## gamma-Glutamylleucine

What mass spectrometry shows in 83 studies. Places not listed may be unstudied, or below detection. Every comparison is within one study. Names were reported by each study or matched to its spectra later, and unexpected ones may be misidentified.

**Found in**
blood plasma (Homo sapiens); 13 studies
blood serum (Homo sapiens); 8 studies
blood serum (Mus musculus); 7 studies
cecal contents (Mus musculus); 4 studies
blood plasma (Mus musculus); 4 studies
urine (Homo sapiens); 3 studies
heart (Mus musculus); 3 studies
gastrocnemius muscle (Mus musculus); 3 studies
skeletal muscle (Bos taurus); 2 studies
feces (Homo sapiens); 2 studies
lung (Mus musculus); 2 studies
feces (Mus musculus); 2 studies
liver (Mus musculus); 2 studies
colon contents (Mus musculus); 2 studies
hippocampus (Rattus norvegicus); 2 studies
right ventricle (Rattus norvegicus); 2 studies
blood plasma (Rattus norvegicus); 2 studies
cultured cells (Synechococcus elongatus); 2 studies
edible part (Allium cepa); 1 study
edible part (Allium sativum); 1 study
MDCK cells (Canis lupus familiaris); 1 study
fruit (Eriobotrya japonica); 1 study
scalp (Homo sapiens); 1 study
blood serum (Homo sapiens with Plasmodium falciparum); 1 study
liver (Homo sapiens); 1 study
jejunum lumen (Homo sapiens); 1 study
saliva (Homo sapiens); 1 study
intestinal lumen (Homo sapiens); 1 study
stool (Homo sapiens); 1 study
fallopian tube epithelial cells (Homo sapiens); 1 study
ovarian cancer cells (Homo sapiens); 1 study
red blood cells (Homo sapiens); 1 study
cerebrospinal fluid (Homo sapiens); 1 study
HT-1080 cells (Homo sapiens); 1 study
T cells (Homo sapiens); 1 study
IMR-90 cells (Homo sapiens); 1 study
liver (Macaca fascicularis); 1 study
blood serum (Macaca fascicularis); 1 study
hepatic portal vein serum (Macaca fascicularis); 1 study
brain (Mus musculus); 1 study
hindbrain (Mus musculus); 1 study
cecal contents (Mus musculus with Clostridioides difficile); 1 study
blood (Mus musculus); 1 study
blood plasma (Mus musculus with Plasmodium chabaudi); 1 study
cecum (Mus musculus with Escherichia coli); 1 study
cecum (Mus musculus); 1 study
Fh1fl/fl cells (Mus musculus); 1 study
Fh1-/- cells (Mus musculus); 1 study
cecal contents (Mus musculus with Eggerthella lenta); 1 study
large intestine contents (Mus musculus); 1 study
large intestine contents (Mus musculus with Eggerthella lenta); 1 study
small intestine contents (Mus musculus); 1 study
small intestine contents (Mus musculus with Eggerthella lenta); 1 study
cultured kidney cells (Mus musculus); 1 study
colon mucosa (Mus musculus); 1 study
proximal small intestine contents (Mus musculus); 1 study
mid small intestine contents (Mus musculus); 1 study
distal small intestine contents (Mus musculus); 1 study
red blood cells (Mus musculus); 1 study
CD8+ T cells (Mus musculus); 1 study
rumen fluid (Ovis aries); 1 study
edible part (Phaseolus vulgaris); 1 study
fruit (Phoenix dactylifera); 1 study
infected red blood cells (Plasmodium falciparum with Homo sapiens); 1 study
gastrocnemius muscle (Rattus norvegicus); 1 study
heart (Rattus norvegicus); 1 study
kidney (Rattus norvegicus); 1 study
lung (Rattus norvegicus); 1 study
liver (Rattus norvegicus); 1 study
brown adipose tissue (Rattus norvegicus); 1 study
white adipose tissue (Rattus norvegicus); 1 study
urine (Rattus norvegicus); 1 study
feces (microbial community with Homo sapiens); 1 study

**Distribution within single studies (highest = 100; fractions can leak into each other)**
Mus musculus: cerebellum 100, olfactory bulb 98, medulla 57, pons 49, down to hippocampus 31

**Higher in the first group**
KPC tumor-bearing vs saline control, young mice [gastrocnemius muscle of young (8-week-old) male mice]: 1.6x (n=5)
cystine deprivation vs complete medium [human HT1080 fibrosarcoma cells]: 16x (n=3)
Prdx2 knockout vs wild type, biotin-labelled cells at 8 days [red blood cells of adult male C57BL/6 mice]: 1.6x (n=4)

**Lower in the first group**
high-dose glucagon infusion 71 h vs before infusion [blood plasma of healthy adults with overweight or obesity]: 2.2x (n=10)
high-dose glucagon vs placebo, both at 71 h of infusion [blood plasma of healthy adults with overweight or obesity]: 2.3x (n=10)
ozone vs air exposure, both on normal drinking water [serum of adult male C57BL/6J mice]: 1.7x (n=8)
antibiotic cocktail vs normal drinking water, both exposed to air [serum of adult male C57BL/6J mice]: 1.6x (n=7)
Fh1 knockout vs Fh1fl/fl, both with non-targeting siRNA [mouse Fh1-/- kidney-derived cell clones CL1 and CL19 vs mouse Fh1fl/fl kidney-derived cells]: 8.3x (n=5)
intermittent fasting vs ad libitum feeding, in wild-type mice [liver of adult mice]: 2.1x (n=4)
intermittent fasting vs ad libitum feeding, in Tbx3 knockout mice [liver of adult mice]: 2.3x (n=3)
Exoc5 knockdown vs control [canine MDCK kidney cells]: 1.7x (n=6)
20 days vs 8 days after biotin labelling, Prdx2 knockout biotin-labelled cells [red blood cells of adult male C57BL/6 mice]: 1.6x (n=4)

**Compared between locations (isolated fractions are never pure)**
cerebellum vs cerebral cortex, both 16 weeks old [Mus musculus]: 3.6x higher (n=16)
cerebellum vs cerebral cortex [brain regions of 92-week-old wild-type C57BL/6N mice]: 3.1x higher (n=16)
olfactory bulb vs cerebral cortex [brain regions of 92-week-old wild-type C57BL/6N mice]: 3.1x higher (n=15)